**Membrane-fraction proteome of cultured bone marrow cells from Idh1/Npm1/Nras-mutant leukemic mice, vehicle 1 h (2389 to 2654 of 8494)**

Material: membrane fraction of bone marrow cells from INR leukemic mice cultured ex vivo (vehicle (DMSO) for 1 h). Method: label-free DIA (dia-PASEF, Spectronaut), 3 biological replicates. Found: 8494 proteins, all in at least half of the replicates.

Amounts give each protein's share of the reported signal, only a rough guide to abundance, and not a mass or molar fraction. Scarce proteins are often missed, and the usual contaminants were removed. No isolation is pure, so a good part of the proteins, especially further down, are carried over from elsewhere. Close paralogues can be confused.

| rank | symbol | accession | protein | amount (ppm) | known location |
| --- | --- | --- | --- | --- | --- |
| 2389 | Derpc | P0CG14 | Decreased expression in renal and prostate cancer protein | 63 | nucleus |
| 2390 | Pdap1 | Q3UHX2 | 28 kDa heat- and acid-stable phosphoprotein | 62 |  |
| 2391 | Slc25a51 | Q5HZI9 | Mitochondrial nicotinamide adenine dinucleotide transporter SLC25A51 | 62 | mitochondrion |
| 2392 | Fpr1 | P33766 | fMet-Leu-Phe receptor | 62 | cell membrane |
| 2393 | Tpm4 | Q6IRU2 | Tropomyosin alpha-4 chain | 62 | cytoplasm and cytoskeleton |
| 2394 | Tbl2 | Q9R099 | Transducin beta-like protein 2 | 62 |  |
| 2395 | Tm7sf3 | Q9CRG1 | Transmembrane 7 superfamily member 3 | 62 | cell membrane |
| 2396 | Slc35b4 | Q8CIA5 | Nucleotide sugar transporter SLC35B4 | 62 | endoplasmic reticulum |
| 2397 | Pbrm1 | Q8BSQ9 | Protein polybromo-1 | 62 | nucleus |
| 2398 | Cfp | P11680 | Properdin | 62 | secreted |
| 2399 | Cd82 | P40237 | CD82 antigen | 62 | cell membrane and cytoplasmic vesicle |
| 2400 | Sh3bp1 | P55194 | SH3 domain-binding protein 1 | 62 | cell projection and cell junction |
| 2401 | Ap3b1 | Q9Z1T1 | AP-3 complex subunit beta-1 | 62 | cytoplasmic vesicle and clathrin-coated vesicle membrane |
| 2402 | Atp11b | Q6DFW5 | Phospholipid-transporting ATPase IF | 62 | recycling endosome membrane and early endosome |
| 2403 | Exoc4 | O35382 | Exocyst complex component 4 | 62 | midbody and midbody ring |
| 2404 | Snapin | Q9Z266 | SNARE-associated protein Snapin | 62 | membrane and cytoplasm |
| 2405 | Ripk1 | Q60855 | Receptor-interacting serine/threonine-protein kinase 1 | 62 | cytoplasm and cell membrane |
| 2406 | Cpsf2 | O35218 | Cleavage and polyadenylation specificity factor subunit 2 | 62 | nucleus |
| 2407 | Csnk2b | P67871 | Casein kinase II subunit beta | 62 | nucleus |
| 2408 | Rtn2 | O70622 | Reticulon-2 | 62 | endoplasmic reticulum and sarcoplasmic reticulum membrane |
| 2409 | Sae1 | Q9R1T2 | SUMO-activating enzyme subunit 1 | 62 | nucleus |
| 2410 | Txndc16 | Q7TN22 | Thioredoxin domain-containing protein 16 | 62 | secreted and endoplasmic reticulum |
| 2411 | Mapkapk2 | P49138 | MAP kinase-activated protein kinase 2 | 62 | cytoplasm and nucleus |
| 2412 | Rnaseh2c | Q9CQ18 | Ribonuclease H2 subunit C | 62 | nucleus |
| 2413 | Rbm10 | Q99KG3 | RNA-binding protein 10 | 62 | nucleus |
| 2414 | Rnpep | Q8VCT3 | Aminopeptidase B | 62 | secreted |
| 2415 | Rpa2 | Q62193 | Replication protein A 32 kDa subunit | 62 | nucleus and pml body |
| 2416 | Cln5 | Q3UMW8 | Bis(monoacylglycero)phosphate synthase CLN5 | 62 | lysosome and membrane |
| 2417 | Coq7 | P97478 | NADPH-dependent 3-demethoxyubiquinone 3-hydroxylase, mitochondrial | 62 | mitochondrion |
| 2418 | Rnf213 | E9Q555 | E3 ubiquitin-protein ligase RNF213 | 62 | cytoplasm and cytosol |
| 2419 | Ngly1 | Q9JI78 | Peptide-N(4)-(N-acetyl-beta-glucosaminyl)asparagine amidase | 62 | cytoplasm |
| 2420 | Cdk2 | P97377 | Cyclin-dependent kinase 2 | 61 | cytoplasm and cytoskeleton |
| 2421 | Ifi35 | Q9D8C4 | Interferon-induced 35 kDa protein homolog | 61 | cytoplasm and nucleus |
| 2422 | Mrpl19 | Q9D338 | Large ribosomal subunit protein bL19m | 61 | mitochondrion |
| 2423 | Afg3l1 | Q920A7 | Mitochondrial inner membrane m-AAA protease component AFG3L1 | 61 | mitochondrion |
| 2424 | Eprs1 | Q8CGC7 | Bifunctional glutamate/proline--tRNA ligase | 61 | cytoplasm and cytosol |
| 2425 | Zc3hav1 | Q3UPF5 | Zinc finger CCCH-type antiviral protein 1 | 61 | cytoplasm and nucleus |
| 2426 | B3gnt8 | Q8R3I9 | UDP-GlcNAc:betaGal beta-1,3-N-acetylglucosaminyltransferase 8 | 61 | Golgi |
| 2427 | Mtif2 | Q91YJ5 | Translation initiation factor IF-2, mitochondrial | 61 | mitochondrion |
| 2428 | Mrpl1 | Q99N96 | Large ribosomal subunit protein uL1m | 61 | mitochondrion |
| 2429 | Rbm27 | Q5SFM8 | RNA-binding protein 27 | 61 | cytoplasm and nucleus |
| 2430 | Nadk | P58058 | NAD kinase | 61 |  |
| 2431 | Msh2 | P43247 | DNA mismatch repair protein Msh2 | 61 | nucleus and chromosome |
| 2432 | Tfam | P40630 | Transcription factor A, mitochondrial | 61 | mitochondrion and nucleus |
| 2433 | Iws1 | Q8C1D8 | Protein IWS1 homolog | 61 | nucleus |
| 2434 | Ubap2l | Q80X50 | Ubiquitin-associated protein 2-like | 61 | nucleus and chromosome |
| 2435 | Cnot3 | Q8K0V4 | CCR4-NOT transcription complex subunit 3 | 61 | nucleus and cytoplasm |
| 2436 | Ufsp2 | Q99K23 | Ufm1-specific protease 2 | 61 | endoplasmic reticulum and cytoplasm |
| 2437 | Umps | P13439 | Uridine 5'-monophosphate synthase | 61 |  |
| 2438 | Lrch1 | P62046 | Leucine-rich repeat and calponin homology domain-containing protein 1 | 61 | cytoplasm |
| 2439 | Pals2 | Q9JLB0 | Protein PALS2 | 61 | membrane |
| 2440 | Edem3 | Q2HXL6 | ER degradation-enhancing alpha-mannosidase-like protein 3 | 61 | endoplasmic reticulum |
| 2441 | Ppig | A2AR02 | Peptidyl-prolyl cis-trans isomerase G | 61 | nucleus |
| 2442 | Mrpl55 | Q9CZ83 | Large ribosomal subunit protein mL55 | 60 | mitochondrion |
| 2443 | Tpcn1 | Q9EQJ0 | Two pore calcium channel protein 1 | 60 | lysosome and endosome membrane |
| 2444 | Gcsh | Q91WK5 | Glycine cleavage system H protein, mitochondrial | 60 | mitochondrion |
| 2445 | Pfas | Q5SUR0 | Phosphoribosylformylglycinamidine synthase | 60 | cytoplasm |
| 2446 | Stag2 | O35638 | Cohesin subunit SA-2 | 60 | nucleus and chromosome |
| 2447 | Rragc | Q99K70 | Ras-related GTP-binding protein C | 60 | cytoplasm and nucleus |
| 2448 | Brix1 | Q9DCA5 | Ribosome biogenesis protein BRX1 homolog | 60 | nucleus and nucleolus |
| 2449 | Ppt2 | O35448 | Lysosomal thioesterase PPT2 | 60 | lysosome |
| 2450 | Sars1 | P26638 | Serine--tRNA ligase, cytoplasmic | 60 | cytoplasm and nucleus |
| 2451 | Snx20 | Q9D2Y5 | Sorting nexin-20 | 60 | early endosome membrane and cell membrane |
| 2452 | Agfg1 | Q8K2K6 | Arf-GAP domain and FG repeat-containing protein 1 | 60 | nucleus and cytoplasmic vesicle |
| 2453 | Rhot2 | Q8JZN7 | Mitochondrial Rho GTPase 2 | 60 | mitochondrion |
| 2454 | Vps13a | Q5H8C4 | Intermembrane lipid transfer protein VPS13A | 60 | mitochondrion and endoplasmic reticulum |
| 2455 | Tnpo1 | Q8BFY9 | Transportin-1 | 60 | cytoplasm and nucleus |
| 2456 | Abca7 | Q91V24 | ATP-binding cassette sub-family A member 7 | 60 | cell membrane and Golgi |
| 2457 | Cd63 | P41731 | CD63 antigen | 60 | cell membrane and lysosome |
| 2458 | Npepps | Q11011 | Puromycin-sensitive aminopeptidase | 60 | cytoplasm and cytosol |
| 2459 | Eloa | Q8CB77 | Elongin-A | 60 | nucleus |
| 2460 | Nsfl1c | Q9CZ44 | NSFL1 cofactor p47 | 60 | nucleus and Golgi |
| 2461 | Mrps30 | Q9D0G0 | Large ribosomal subunit protein mL65 | 60 | mitochondrion |
| 2462 | Atp6v0a2 | P15920 | V-type proton ATPase 116 kDa subunit a 2 | 60 | cell membrane and endosome membrane |
| 2463 | Psmb6 | Q60692 | Proteasome subunit beta type-6 | 60 | cytoplasm and nucleus |
| 2464 | Man1b1 | A2AJ15 | Endoplasmic reticulum mannosyl-oligosaccharide 1,2-alpha-mannosidase | 60 | endoplasmic reticulum |
| 2465 | Trmt2a | Q8BNV1 | tRNA (uracil-5-)-methyltransferase homolog A | 60 | cytoplasm and cytosol |
| 2466 | Tia1 | P52912 | Cytotoxic granule associated RNA binding protein TIA1 | 60 | nucleus and cytoplasm |
| 2467 | Alox5 | P48999 | Polyunsaturated fatty acid 5-lipoxygenase | 60 | cytoplasm and nucleus |
| 2468 | Nfam1 | Q8R4V1 | NFAT activation molecule 1 | 60 | cell membrane |
| 2469 | Pex11b | Q9Z210 | Peroxisomal membrane protein 11B | 59 | peroxisome |
| 2470 | Xpnpep1 | Q6P1B1 | Xaa-Pro aminopeptidase 1 | 59 | cytoplasm and cytosol |
| 2471 | Itga2b | Q9QUM0 | Integrin alpha-IIb | 59 | membrane |
| 2472 | Ago2 | Q8CJG0 | Protein argonaute-2 | 59 | cytoplasm and p-body |
| 2473 | Hvcn1 | Q3U2S8 | Voltage-gated hydrogen channel 1 | 59 | cell membrane and apical cell membrane |
| 2474 | Sdf2 | Q9DCT5 | Stromal cell-derived factor 2 | 59 | secreted |
| 2475 | Ap1s1 | P61967 | AP-1 complex subunit sigma-1A | 59 | Golgi and cytoplasmic vesicle membrane |
| 2476 | Pelp1 | Q9DBD5 | Proline-, glutamic acid- and leucine-rich protein 1 | 59 | nucleus and nucleolus |
| 2477 | Lsm7 | Q9CQQ8 | U6 snRNA-associated Sm-like protein LSm7 | 59 | nucleus |
| 2478 | Mrpl13 | Q9D1P0 | Large ribosomal subunit protein uL13m | 59 | mitochondrion |
| 2479 | Plrg1 | Q922V4 | Pleiotropic regulator 1 | 59 | nucleus |
| 2480 | Rrm1 | P07742 | Ribonucleoside-diphosphate reductase large subunit | 59 | cytoplasm |
| 2481 | Zdhhc3 | Q8R173 | Palmitoyltransferase ZDHHC3 | 59 | Golgi |
| 2482 | Gatad2b | Q8VHR5 | Transcriptional repressor p66-beta | 59 | nucleus and chromosome |
| 2483 | Tmbim6 | Q9D2C7 | Bax inhibitor 1 | 59 | endoplasmic reticulum |
| 2484 | Slc31a1 | Q8K211 | High affinity copper uptake protein 1 | 59 | cell membrane and early endosome membrane |
| 2485 | Higd1a | Q9JLR9 | HIG1 domain family member 1A, mitochondrial | 59 | mitochondrion |
| 2486 | Emc10 | Q3TAS6 | ER membrane protein complex subunit 10 | 59 | secreted and endoplasmic reticulum |
| 2487 | Hacl1 | Q9QXE0 | 2-hydroxyacyl-CoA lyase 1 | 59 | peroxisome |
| 2488 | Mars1 | Q68FL6 | Methionine--tRNA ligase, cytoplasmic | 59 | cytoplasm and cytosol |
| 2489 | Micu1 | Q8VCX5 | Calcium uptake protein 1, mitochondrial | 59 | mitochondrion |
| 2490 | Xab2 | Q9DCD2 | Pre-mRNA-splicing factor SYF1 | 59 | nucleus |
| 2491 | H1-0 | P10922 | Histone H1.0 | 59 | nucleus and chromosome |
| 2492 | Rad23b | P54728 | UV excision repair protein RAD23 homolog B | 59 | nucleus and cytoplasm |
| 2493 | Exosc4 | Q921I9 | Exosome complex component RRP41 | 59 | cytoplasm and nucleus |
| 2494 | Mapre2 | Q8R001 | Microtubule-associated protein RP/EB family member 2 | 59 | cytoplasm and cytoskeleton |
| 2495 | Clcn7 | O70496 | H(+)/Cl(-) exchange transporter 7 | 59 | lysosome |
| 2496 | Spr | Q64105 | Sepiapterin reductase | 59 | cytoplasm |
| 2497 | Nadk2 | Q8C5H8 | NAD kinase 2, mitochondrial | 59 | mitochondrion |
| 2498 | Rab24 | P35290 | Ras-related protein Rab-24 | 58 | cytoplasm and cytosol |
| 2499 | Rab43 | Q8CG50 | Ras-related protein Rab-43 | 58 | cytoplasmic vesicle and phagosome |
| 2500 | Rab3gap2 | Q8BMG7 | Rab3 GTPase-activating protein non-catalytic subunit | 58 | cytoplasm and endoplasmic reticulum |
| 2501 | Rrs1 | Q9CYH6 | Ribosome biogenesis regulatory protein homolog | 58 | nucleus and nucleolus |
| 2502 | Rab3gap1 | Q80UJ7 | Rab3 GTPase-activating protein catalytic subunit | 58 | cytoplasm and endoplasmic reticulum |
| 2503 | Golph3 | Q9CRA5 | Golgi phosphoprotein 3 | 58 | Golgi and mitochondrion |
| 2504 | Pnpo | Q91XF0 | Pyridoxine-5'-phosphate oxidase | 58 |  |
| 2505 | Frmd8 | Q3UFK8 | FERM domain-containing protein 8 | 58 | cytoplasm and cytosol |
| 2506 | Ythdf3 | Q8BYK6 | YTH domain-containing family protein 3 | 58 | cytoplasm and cytosol |
| 2507 | Nop16 | Q9CPT5 | Nucleolar protein 16 | 58 | nucleus and nucleolus |
| 2508 | Zmiz1 | Q6P1E1 | Zinc finger MIZ domain-containing protein 1 | 58 | nucleus and nucleoplasm |
| 2509 | Clpb | Q60649 | Mitochondrial disaggregase | 58 | mitochondrion |
| 2510 | Abcb10 | Q9JI39 | ATP-binding cassette sub-family B member 10, mitochondrial | 58 | mitochondrion |
| 2511 | Pstpip1 | P97814 | Proline-serine-threonine phosphatase-interacting protein 1 | 58 | cytoplasm and perinuclear region |
| 2512 | Nol7 | Q9D7Z3 | U3 small nucleolar RNA-associated protein NOL7 | 58 | nucleus and nucleolus |
| 2513 | Vti1a | O89116 | Vesicle transport through interaction with t-SNAREs homolog 1A | 58 | Golgi |
| 2514 | Sos1 | Q62245 | Son of sevenless homolog 1 | 58 |  |
| 2515 | Lcp2 | Q60787 | Lymphocyte cytosolic protein 2 | 58 | cytoplasm |
| 2516 | Tmem192 | Q9CXT7 | Transmembrane protein 192 | 58 | lysosome and late endosome |
| 2517 | Pes1 | Q9EQ61 | Pescadillo homolog | 58 | nucleus and nucleolus |
| 2518 | Mcfd2 | Q8K5B2 | Multiple coagulation factor deficiency protein 2 homolog | 58 | endoplasmic reticulum and Golgi |
| 2519 | Ppid | Q9CR16 | Peptidyl-prolyl cis-trans isomerase D | 58 | cytoplasm and nucleus |
| 2520 | Themis2 | Q91YX0 | Protein THEMIS2 | 58 | nucleus and cytoplasm |
| 2521 | Casp1 | P29452 | Caspase-1 | 58 | cytoplasm and cell membrane |
| 2522 | Rpl7l1 | Q9D8M4 | Large ribosomal subunit protein uL30-like 1 | 58 |  |
| 2523 | Ppa1 | Q9D819 | Inorganic pyrophosphatase | 58 | cytoplasm |
| 2524 | Lonp2 | Q9DBN5 | Lon protease homolog 2, peroxisomal | 58 | peroxisome |
| 2525 | Tcerg1 | Q8CGF7 | Transcription elongation regulator 1 | 58 | nucleus |
| 2526 | Q8VE95 | Q8VE95 | UPF0598 protein C8orf82 homolog | 57 |  |
| 2527 | Cpne2 | P59108 | Copine-2 | 57 | cytoplasm and nucleus |
| 2528 | Zfhx3 | Q61329 | Zinc finger homeobox protein 3 | 57 | nucleus and cytoplasm |
| 2529 | Stx11 | Q9D3G5 | Syntaxin-11 | 57 | membrane and Golgi |
| 2530 | Nifk | Q91VE6 | MKI67 FHA domain-interacting nucleolar phosphoprotein | 57 | nucleus and nucleolus |
| 2531 | Rpl22l1 | Q9D7S7 | Ribosomal protein eL22-like 1 | 57 |  |
| 2532 | Aip | O08915 | AH receptor-interacting protein | 57 | cytoplasm |
| 2533 | Tmem41b | Q8K1A5 | Transmembrane protein 41B | 57 | endoplasmic reticulum and endomembrane system |
| 2534 | Rfc2 | Q9WUK4 | Replication factor C subunit 2 | 57 | nucleus |
| 2535 | Rrp12 | Q6P5B0 | RRP12-like protein | 57 | nucleus and nucleolus |
| 2536 | Arid1a | A2BH40 | AT-rich interactive domain-containing protein 1A | 57 | nucleus |
| 2537 | Larp7 | Q05CL8 | La-related protein 7 | 57 | nucleus and nucleoplasm |
| 2538 | Mrpl47 | Q8K2Y7 | Large ribosomal subunit protein uL29m | 56 | mitochondrion |
| 2539 | Sart1 | Q9Z315 | U4/U6.U5 tri-snRNP-associated protein 1 | 56 | nucleus |
| 2540 | Drap1 | Q9D6N5 | Dr1-associated corepressor | 56 | nucleus |
| 2541 | Kri1 | Q8VDQ9 | Protein KRI1 homolog | 56 |  |
| 2542 | Gabarap | Q9DCD6 | Gamma-aminobutyric acid receptor-associated protein | 56 | cytoplasmic vesicle and autophagosome membrane |
| 2543 | Hmgcs1 | Q8JZK9 | Hydroxymethylglutaryl-CoA synthase, cytoplasmic | 56 | cytoplasm |
| 2544 | Arhgap26 | Q6ZQ82 | Rho GTPase-activating protein 26 | 56 | cell junction and focal adhesion |
| 2545 | Tmem176b | Q9R1Q6 | Transmembrane protein 176B | 56 | nucleus |
| 2546 | Dars2 | Q8BIP0 | Aspartate--tRNA ligase, mitochondrial | 56 | mitochondrion |
| 2547 | Npm3 | Q9CPP0 | Nucleoplasmin-3 | 56 | nucleus and nucleolus |
| 2548 | Arsa | P50428 | Arylsulfatase A | 56 | endoplasmic reticulum and lysosome |
| 2549 | Pus1 | Q9WU56 | Pseudouridylate synthase 1 homolog | 56 | nucleus and cytoplasm |
| 2550 | Selenoh | Q3UQA7 | Selenoprotein H | 56 |  |
| 2551 | Ergic3 | Q9CQE7 | Endoplasmic reticulum-Golgi intermediate compartment protein 3 | 56 | endoplasmic reticulum and Golgi |
| 2552 | Ccny | Q8BGU5 | Cyclin-Y | 56 | cell membrane |
| 2553 | Aacs | Q9D2R0 | Acetoacetyl-CoA synthetase | 56 | cytoplasm and cytosol |
| 2554 | Tapt1 | Q4VBD2 | Transmembrane anterior posterior transformation protein 1 | 56 | cytoplasm and cytoskeleton |
| 2555 | Ndufa11 | Q9D8B4 | NADH dehydrogenase [ubiquinone] 1 alpha subcomplex subunit 11 | 56 | mitochondrion |
| 2556 | Mtfr1l | Q9CWE0 | Mitochondrial fission regulator 1-like | 56 | mitochondrion |
| 2557 | Exoc8 | Q6PGF7 | Exocyst complex component 8 | 56 | cytoplasm and perinuclear region |
| 2558 | Ankrd13a | Q80UP5 | Ankyrin repeat domain-containing protein 13A | 56 | cell membrane and late endosome |
| 2559 | Pex3 | Q9QXY9 | Peroxisomal biogenesis factor 3 | 56 | peroxisome |
| 2560 | Cad | B2RQC6 | Multifunctional protein CAD | 55 | cytoplasm and nucleus |
| 2561 | Csf2rb | P26955 | Cytokine receptor common subunit beta | 55 | membrane |
| 2562 | Ndrg1 | Q62433 | Protein NDRG1 | 55 | cytoplasm and cytosol |
| 2563 | Borcs5 | Q9D920 | BLOC-1-related complex subunit 5 | 55 | lysosome |
| 2564 | Psmd14 | O35593 | 26S proteasome non-ATPase regulatory subunit 14 | 55 |  |
| 2565 | Adam15 | O88839 | Disintegrin and metalloproteinase domain-containing protein 15 | 55 | endomembrane system and cell junction |
| 2566 | Tor4a | Q8BH02 | Torsin-4A | 55 | membrane |
| 2567 | Plin2 | P43883 | Perilipin-2 | 55 | membrane and lipid droplet |
| 2568 | Milr1 | Q3TB92 | Allergin-1 | 55 | cell membrane and secreted |
| 2569 | Lsm5 | P62322 | U6 snRNA-associated Sm-like protein LSm5 | 55 | nucleus |
| 2570 | Gosr1 | O88630 | Golgi SNAP receptor complex member 1 | 55 | Golgi |
| 2571 | Pacsin2 | Q9WVE8 | Protein kinase C and casein kinase substrate in neurons protein 2 | 55 | cytoplasm and cytoskeleton |
| 2572 | Cab39l | Q9DB16 | Calcium-binding protein 39-like | 55 |  |
| 2573 | Fuca2 | Q99KR8 | Plasma alpha-L-fucosidase | 55 | secreted |
| 2574 | Fmnl2 | A2APV2 | Formin-like protein 2 | 55 |  |
| 2575 | Dnajb1 | Q9QYJ3 | DnaJ homolog subfamily B member 1 | 55 | cytoplasm and nucleus |
| 2576 | Parl | Q5XJY4 | Presenilin-associated rhomboid-like protein, mitochondrial | 55 | mitochondrion and nucleus |
| 2577 | Acbd5 | Q5XG73 | Acyl-CoA-binding domain-containing protein 5 | 55 | peroxisome |
| 2578 | Nucks1 | Q80XU3 | Nuclear ubiquitous casein and cyclin-dependent kinase substrate 1 | 55 | nucleus and chromosome |
| 2579 | Ndufaf4 | Q9D1H6 | NADH dehydrogenase [ubiquinone] 1 alpha subcomplex assembly factor 4 | 55 | mitochondrion and membrane |
| 2580 | Pml | Q60953 | Protein PML | 55 | nucleus and nucleoplasm |
| 2581 | Grsf1 | Q8C5Q4 | G-rich sequence factor 1 | 55 | mitochondrion |
| 2582 | Sp1 | O89090 | Transcription factor Sp1 | 55 | nucleus and cytoplasm |
| 2583 | Tm9sf1 | Q9DBU0 | Transmembrane 9 superfamily member 1 | 55 | lysosome and cytoplasmic vesicle |
| 2584 | Rfc5 | Q9D0F6 | Replication factor C subunit 5 | 55 | nucleus |
| 2585 | Mlkl | Q9D2Y4 | Mixed lineage kinase domain-like protein | 55 | cytoplasm and cell membrane |
| 2586 | Plscr1 | Q9JJ00 | Phospholipid scramblase 1 | 55 | cell membrane and nucleus |
| 2587 | Agpat2 | Q8K3K7 | 1-acyl-sn-glycerol-3-phosphate acyltransferase beta | 55 | endoplasmic reticulum |
| 2588 | Hars2 | Q99KK9 | Histidine--tRNA ligase, mitochondrial | 55 | mitochondrion |
| 2589 | Arhgef2 | Q60875 | Rho guanine nucleotide exchange factor 2 | 54 | cytoplasm and cytoskeleton |
| 2590 | Tomm20 | Q9DCC8 | Mitochondrial import receptor subunit TOM20 homolog | 54 | mitochondrion |
| 2591 | Odr4 | Q4PJX1 | Protein odr-4 homolog | 54 | membrane |
| 2592 | Hycc1 | Q6P9N1 | Hyccin | 54 | cytoplasm and cytosol |
| 2593 | Kcnab2 | P62482 | Voltage-gated potassium channel subunit beta-2 | 54 | cytoplasm and membrane |
| 2594 | Cln8 | Q9QUK3 | Protein CLN8 | 54 | endoplasmic reticulum |
| 2595 | Zfr | O88532 | Zinc finger RNA-binding protein | 54 | nucleus and cytoplasm |
| 2596 | Nenf | Q9CQ45 | Neudesin | 54 | secreted and extracellular space |
| 2597 | Sdf4 | Q61112 | 45 kDa calcium-binding protein | 54 | Golgi |
| 2598 | Sik3 | Q6P4S6 | Serine/threonine-protein kinase SIK3 | 54 | cytoplasm |
| 2599 | Tomm7 | Q9D173 | Mitochondrial import receptor subunit TOM7 homolog | 54 | mitochondrion |
| 2600 | Fcgr3 | P08508 | Low affinity immunoglobulin gamma Fc region receptor III | 54 | cell membrane |
| 2601 | Fcsk | Q7TMC8 | L-fucose kinase | 54 |  |
| 2602 | Opa3 | Q505D7 | Optic atrophy 3 protein homolog | 54 | mitochondrion |
| 2603 | Rassf5 | Q5EBH1 | Ras association domain-containing protein 5 | 54 | cytoplasm and cytoskeleton |
| 2604 | Glrx3 | Q9CQM9 | Glutaredoxin-3 | 54 | cytoplasm and cytosol |
| 2605 | Slc35c1 | Q8BLX4 | GDP-fucose transporter 1 | 54 | Golgi |
| 2606 | Rtn4ip1 | Q924D0 | NAD(P)H oxidoreductase RTN4IP1, mitochondrial | 54 | mitochondrion |
| 2607 | Nfrkb | Q6PIJ4 | Nuclear factor related to kappa-B-binding protein | 54 | nucleus |
| 2608 | Rbx1 | P62878 | E3 ubiquitin-protein ligase RBX1 | 54 | cytoplasm and nucleus |
| 2609 | Entpd5 | Q9WUZ9 | Ectonucleoside triphosphate diphosphohydrolase 5 | 54 | endoplasmic reticulum and secreted |
| 2610 | Urod | P70697 | Uroporphyrinogen decarboxylase | 54 | cytoplasm and cytosol |
| 2611 | Xxylt1 | Q3U4G3 | Xyloside xylosyltransferase 1 | 54 | endoplasmic reticulum |
| 2612 | Pdcd5 | P56812 | Programmed cell death protein 5 | 54 |  |
| 2613 | Cyp27a1 | Q9DBG1 | Sterol 26-hydroxylase, mitochondrial | 54 | mitochondrion |
| 2614 | Rock1 | P70335 | Rho-associated protein kinase 1 | 53 | cytoplasm and cytoskeleton |
| 2615 | Iah1 | Q9DB29 | Isoamyl acetate-hydrolyzing esterase 1 homolog | 53 |  |
| 2616 | Wdr18 | Q4VBE8 | WD repeat-containing protein 18 | 53 | nucleus and nucleolus |
| 2617 | Pofut2 | Q8VHI3 | GDP-fucose protein O-fucosyltransferase 2 | 53 | endoplasmic reticulum and Golgi |
| 2618 | Pdcd11 | Q6NS46 | Protein RRP5 homolog | 53 | nucleus and nucleolus |
| 2619 | Surf1 | P09925 | Surfeit locus protein 1 | 53 | mitochondrion |
| 2620 | Apoa1 | Q00623 | Apolipoprotein A-I | 53 | secreted |
| 2621 | Crkl | P47941 | Crk-like protein | 53 |  |
| 2622 | Vars2 | Q3U2A8 | Valine--tRNA ligase, mitochondrial | 53 | mitochondrion |
| 2623 | Gabpa | Q00422 | GA-binding protein alpha chain | 53 | nucleus |
| 2624 | Fundc2 | Q9D6K8 | FUN14 domain-containing protein 2 | 53 | mitochondrion and nucleus |
| 2625 | Trip12 | G5E870 | E3 ubiquitin-protein ligase TRIP12 | 53 | nucleus and nucleoplasm |
| 2626 | Slamf7 | Q8BHK6 | SLAM family member 7 | 53 | membrane |
| 2627 | Lmf1 | Q3U3R4 | Lipase maturation factor 1 | 53 | endoplasmic reticulum |
| 2628 | Tor2a | Q8R1J9 | Torsin-2A | 53 | endoplasmic reticulum |
| 2629 | Ykt6 | Q9CQW1 | Synaptobrevin homolog YKT6 | 53 | cytoplasm and cytosol |
| 2630 | Ifi211 | P0DOV1 | Interferon-activable protein 211 | 53 | nucleus |
| 2631 | Erlec1 | Q8VEH8 | Endoplasmic reticulum lectin 1 | 53 | endoplasmic reticulum |
| 2632 | Dhrs11 | Q3U0B3 | Dehydrogenase/reductase SDR family member 11 | 53 | secreted |
| 2633 | Pafah1b2 | Q61206 | Platelet-activating factor acetylhydrolase IB subunit alpha2 | 53 | cytoplasm |
| 2634 | Myo5a | Q99104 | Unconventional myosin-Va | 53 |  |
| 2635 | Nasp | Q99MD9 | Nuclear autoantigenic sperm protein | 53 | cytoplasm and nucleus |
| 2636 | Dpep2 | Q8C255 | Dipeptidase 2 | 53 | membrane |
| 2637 | QNG1 | G3X8U3 | Queuosine 5'-phosphate N-glycosylase/hydrolase | 53 |  |
| 2638 | Sntb2 | Q61235 | Beta-2-syntrophin | 53 | membrane and cytoplasmic vesicle |
| 2639 | Ctbs | Q8R242 | Di-N-acetylchitobiase | 52 | lysosome |
| 2640 | Cdc73 | Q8JZM7 | Parafibromin | 52 | nucleus |
| 2641 | Celsr3 | Q91ZI0 | Cadherin EGF LAG seven-pass G-type receptor 3 | 52 | cell membrane |
| 2642 | Slc25a45 | Q8CFJ7 | Solute carrier family 25 member 45 | 52 | mitochondrion |
| 2643 | Fes | P16879 | Tyrosine-protein kinase Fes/Fps | 52 | cytoplasm and cytosol |
| 2644 | Mfn2 | Q80U63 | Mitofusin-2 | 52 | mitochondrion |
| 2645 | Arhgef1 | Q61210 | Rho guanine nucleotide exchange factor 1 | 52 | cytoplasm and membrane |
| 2646 | Ncbp3 | Q8BZR9 | Nuclear cap-binding protein subunit 3 | 52 | nucleus and cytoplasm |
| 2647 | Ankfy1 | Q810B6 | Rabankyrin-5 | 52 | cytoplasm and endosome membrane |
| 2648 | Vps45 | P97390 | Vacuolar protein sorting-associated protein 45 | 52 | Golgi and endosome membrane |
| 2649 | Abhd10 | Q6PE15 | Palmitoyl-protein thioesterase ABHD10, mitochondrial | 52 | mitochondrion |
| 2650 | Coq5 | Q9CXI0 | 2-methoxy-6-polyprenyl-1,4-benzoquinol methylase, mitochondrial | 52 | mitochondrion |
| 2651 | Nxf1 | Q99JX7 | Nuclear RNA export factor 1 | 52 | nucleus and nucleoplasm |
| 2652 | Tma7 | Q8K003 | Translation machinery-associated protein 7 | 52 |  |
| 2653 | Casp8 | O89110 | Caspase-8 | 52 | cytoplasm and nucleus |
| 2654 | Ap1g2 | O88512 | AP-1 complex subunit gamma-like 2 | 52 | Golgi and cytoplasmic vesicle membrane |